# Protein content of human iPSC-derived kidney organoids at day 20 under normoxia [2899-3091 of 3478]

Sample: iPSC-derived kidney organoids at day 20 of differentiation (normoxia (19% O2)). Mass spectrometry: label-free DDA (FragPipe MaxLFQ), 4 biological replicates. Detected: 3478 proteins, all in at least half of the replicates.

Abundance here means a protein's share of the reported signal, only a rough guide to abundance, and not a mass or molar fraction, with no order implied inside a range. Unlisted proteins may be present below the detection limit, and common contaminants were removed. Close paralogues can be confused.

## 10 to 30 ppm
  ABRAXAS2 (BRISC complex subunit Abraxas 2)
  ACAA1 (3-ketoacyl-CoA thiolase, peroxisomal)
  ACBD3 (Golgi resident protein GCP60)
  ACP3 (Prostatic acid phosphatase)
  AGA (N(4)-(beta-N-acetylglucosaminyl)-L-asparaginase)
  AGK (Acylglycerol kinase, mitochondrial)
  AIDA (Axin interactor, dorsalization-associated protein)
  ANKRD17 (Ankyrin repeat domain-containing protein 17)
  ARHGEF1 (Rho guanine nucleotide exchange factor 1)
  ARSA (Arylsulfatase A)
  AS3MT (Arsenite methyltransferase)
  ASL (Argininosuccinate lyase)
  ASPSCR1 (Tether containing UBX domain for GLUT4)
  ATXN2 (Ataxin-2)
  BAG5 (BAG family molecular chaperone regulator 5)
  C12orf57 (Protein C10)
  CAMK2G (Calcium/calmodulin-dependent protein kinase type II subunit gamma)
  CC2D1A (Coiled-coil and C2 domain-containing protein 1A)
  CCDC43 (Coiled-coil domain-containing protein 43)
  CCDC97 (Coiled-coil domain-containing protein 97)
  CD200 (OX-2 membrane glycoprotein)
  CDK2 (Cyclin-dependent kinase 2)
  CDK6 (Cyclin-dependent kinase 6)
  CDK9 (Cyclin-dependent kinase 9)
  CERT1 (Ceramide transfer protein)
  CGNL1 (Cingulin-like protein 1)
  CHCHD6 (MICOS complex subunit MIC25)
  CHID1 (Chitinase domain-containing protein 1)
  CNOT10 (CCR4-NOT transcription complex subunit 10)
  COG1 (Conserved oligomeric Golgi complex subunit 1)
  CPSF4 (Cleavage and polyadenylation specificity factor subunit 4)
  CROCC (Rootletin)
  CRYZL1 (Quinone oxidoreductase-like protein 1)
  CTDP1 (RNA polymerase II subunit A C-terminal domain phosphatase)
  DDX27 (Probable ATP-dependent RNA helicase DDX27)
  DDX47 (Probable ATP-dependent RNA helicase DDX47)
  DERL1 (Derlin-1)
  DGLUCY (D-glutamate cyclase, mitochondrial)
  DHCR7 (7-dehydrocholesterol reductase)
  DHFR (Dihydrofolate reductase)
  DIMT1 (Dimethyladenosine transferase)
  DNAJC2 (DnaJ homolog subfamily C member 2)
  DNAJC5 (DnaJ homolog subfamily C member 5)
  DOHH (Deoxyhypusine hydroxylase)
  EDIL3 (EGF-like repeat and discoidin I-like domain-containing protein 3)
  EFEMP1 (EGF-containing fibulin-like extracellular matrix protein 1)
  EHD4 (EH domain-containing protein 4)
  EHMT2 (Histone-lysine N-methyltransferase EHMT2)
  EIF4E2 (Eukaryotic translation initiation factor 4E type 2)
  EIF4ENIF1 (Eukaryotic translation initiation factor 4E transporter)
  ELP1 (Elongator complex protein 1)
  ELP3 (Elongator complex protein 3)
  EMC2 (ER membrane protein complex subunit 2)
  ENTPD5 (Nucleoside diphosphate phosphatase ENTPD5)
  EXOC7 (Exocyst complex component 7)
  FADD (FAS-associated death domain protein)
  FAM120A (Constitutive coactivator of PPAR-gamma-like protein 1)
  FBLN7 (Fibulin-7)
  FDXR (NADPH:adrenodoxin oxidoreductase, mitochondrial)
  FMOD (Fibromodulin)
  FN3K (Fructosamine-3-kinase)
  FZD2 (Frizzled-2)
  GABARAPL2 (Gamma-aminobutyric acid receptor-associated protein-like 2)
  GAPVD1 (GTPase-activating protein and VPS9 domain-containing protein 1)
  GATM (Glycine amidinotransferase, mitochondrial)
  GGA3 (ADP-ribosylation factor-binding protein GGA3)
  GID8 (Glucose-induced degradation protein 8 homolog)
  GIPC1 (PDZ domain-containing protein GIPC1)
  GOLGA3 (Golgin subfamily A member 3)
  GON7 (EKC/KEOPS complex subunit GON7)
  GRIPAP1 (GRIP1-associated protein 1)
  GTF2E1 (General transcription factor IIE subunit 1)
  GTF2E2 (Transcription initiation factor IIE subunit beta)
  GTPBP4 (GTP-binding protein 4)
  HAAO (3-hydroxyanthranilate 3,4-dioxygenase)
  HBS1L (HBS1-like protein)
  HDAC8 (Histone deacetylase 8)
  HERC4 (Probable E3 ubiquitin-protein ligase HERC4)
  HNMT (Histamine N-methyltransferase)
  HOOK1 (Protein Hook homolog 1)
  HOXD11 (Homeobox protein Hox-D11)
  HS1BP3 (HCLS1-binding protein 3)
  HSD17B8 ((3R)-3-hydroxyacyl-CoA dehydrogenase)
  HSPA12B (Heat shock 70 kDa protein 12B)
  IKBIP (Inhibitor of nuclear factor kappa-B kinase-interacting protein)
  INTS1 (Integrator complex subunit 1)
  ISCU (Iron-sulfur cluster assembly enzyme ISCU)
  ITGB6 (Integrin beta-6)
  ITM2B (Integral membrane protein 2B)
  KIF5C (Kinesin heavy chain isoform 5C)
  LACTB2 (Endoribonuclease LACTB2)
  LGALS3 (Galectin-3)
  LHPP (Phospholysine phosphohistidine inorganic pyrophosphate phosphatase)
  LONP1 (Lon protease homolog, mitochondrial)
  LTBP4 (Latent-transforming growth factor beta-binding protein 4)
  LUZP1 (Leucine zipper protein 1)
  MAD1L1 (Mitotic spindle assembly checkpoint protein MAD1)
  MAZ (Myc-associated zinc finger protein)
  MPRIP (Myosin phosphatase Rho-interacting protein)
  MRPL1 (Large ribosomal subunit protein uL1m)
  MTCH2 (Mitochondrial carrier homolog 2)
  MVB12A (Multivesicular body subunit 12A)
  MYH3 (Myosin-3)
  NADK2 (NAD kinase 2, mitochondrial)
  NBN (Nibrin)
  NCLN (BOS complex subunit NCLN)
  NEBL (Nebulette)
  NEFL (Neurofilament light polypeptide)
  NOL4L (Nucleolar protein 4-like)
  NOTCH3 (Neurogenic locus notch homolog protein 3)
  NUP214 (Nuclear pore complex protein Nup214)
  OGFR (Opioid growth factor receptor)
  OSBPL8 (Oxysterol-binding protein-related protein 8)
  PACS1 (Phosphofurin acidic cluster sorting protein 1)
  PALM3 (Paralemmin-3)
  PALS2 (Protein PALS2)
  PAPOLA (Poly(A) polymerase alpha)
  PARD3 (Partitioning defective 3 homolog)
  PC (Pyruvate carboxylase, mitochondrial)
  PCF11 (Pre-mRNA cleavage complex 2 protein Pcf11)
  PCOLCE (Procollagen C-endopeptidase enhancer 1)
  PDGFRA (Platelet-derived growth factor receptor alpha)
  PHF10 (PHD finger protein 10)
  PIGS (GPI-anchor transamidase component PIGS)
  PIR (Pirin)
  PITRM1 (Presequence protease, mitochondrial)
  PLA2G15 (Lysosomal phospholipase A and acyltransferase)
  PPIL4 (Peptidyl-prolyl cis-trans isomerase-like 4)
  PPP2R1B (Serine/threonine-protein phosphatase 2A 65 kDa regulatory subunit A beta isoform)
  PRKAR2B (cAMP-dependent protein kinase type II-beta regulatory subunit)
  PRPS2 (Ribose-phosphate pyrophosphokinase 2)
  PTPRK (Receptor-type tyrosine-protein phosphatase kappa)
  PUM2 (Pumilio homolog 2)
  PUS1 (Pseudouridylate synthase 1 homolog)
  RAB34 (Ras-related protein Rab-34)
  RAB9A (Ras-related protein Rab-9A)
  RABEP2 (Rab GTPase-binding effector protein 2)
  RABGAP1 (Rab GTPase-activating protein 1)
  RBM47 (RNA-binding protein 47)
  RER1 (Protein RER1)
  RIF1 (Telomere-associated protein RIF1)
  RMDN1 (Regulator of microtubule dynamics protein 1)
  RNF20 (E3 ubiquitin-protein ligase BRE1A)
  ROBO1 (Roundabout homolog 1)
  RPL36A (Large ribosomal subunit protein eL42)
  RPS6KA1 (Ribosomal protein S6 kinase alpha-1)
  RRM2 (Ribonucleoside-diphosphate reductase subunit M2)
  RRS1 (Ribosome biogenesis regulatory protein homolog)
  RSRC1 (Serine/Arginine-related protein 53)
  RTL8C (Retrotransposon Gag-like protein 8C)
  RWDD4 (RWD domain-containing protein 4)
  S100A14 (Protein S100-A14)
  SAMD1 (Sterile alpha motif domain-containing protein 1)
  SAMM50 (Sorting and assembly machinery component 50 homolog)
  SAR1B (Small COPII coat GTPase SAR1B)
  SEC23B (Protein transport protein Sec23B)
  SEC61A1 (Protein transport protein Sec61 subunit alpha isoform 1)
  SERPINB1 (Leukocyte elastase inhibitor)
  SETD1A (Histone-lysine N-methyltransferase SETD1A)
  SFRP2 (Secreted frizzled-related protein 2)
  SLC25A13 (Electrogenic aspartate/glutamate antiporter SLC25A13, mitochondrial)
  SLC25A4 (ADP/ATP translocase 1)
  SLC27A2 (Long-chain fatty acid transport protein 2)
  SLC4A1AP (Kanadaptin)
  SMARCA2 (SWI/SNF-related matrix-associated actin-dependent regulator of chromatin subfamily A member 2)
  SMARCD3 (SWI/SNF-related matrix-associated actin-dependent regulator of chromatin subfamily D member 3)
  SMN1 (Survival motor neuron protein)
  SNF8 (Vacuolar-sorting protein SNF8)
  SNX27 (Sorting nexin-27)
  SNX9 (Sorting nexin-9)
  SPR (Sepiapterin reductase)
  SRCIN1 (SRC kinase signaling inhibitor 1)
  SRPRA (Signal recognition particle receptor subunit alpha)
  STAU2 (Double-stranded RNA-binding protein Staufen homolog 2)
  STRN (Striatin)
  SUGP1 (SURP and G-patch domain-containing protein 1)
  TARBP2 (RISC-loading complex subunit TARBP2)
  TCF12 (Transcription factor 12)
  TFIP11 (Tuftelin-interacting protein 11)
  TGFB1I1 (Transforming growth factor beta-1-induced transcript 1 protein)
  TGFBR3 (Transforming growth factor beta receptor type 3)
  TLE5 (TLE family member 5)
  TNPO3 (Transportin-3)
  TP53BP2 (Apoptosis-stimulating of p53 protein 2)
  TPBG (Trophoblast glycoprotein)
  VAMP8 (Vesicle-associated membrane protein 8)
  VMA22 (Vacuolar ATPase assembly protein VMA22)
  VPS36 (Vacuolar protein-sorting-associated protein 36)
  VPS51 (Vacuolar protein sorting-associated protein 51 homolog)
  WDR11 (WD repeat-containing protein 11)
  ZMYM4 (Zinc finger MYM-type protein 4)
  ZNF830 (Zinc finger protein 830)
  ZNG1B (Zinc-regulated GTPase metalloprotein activator 1B)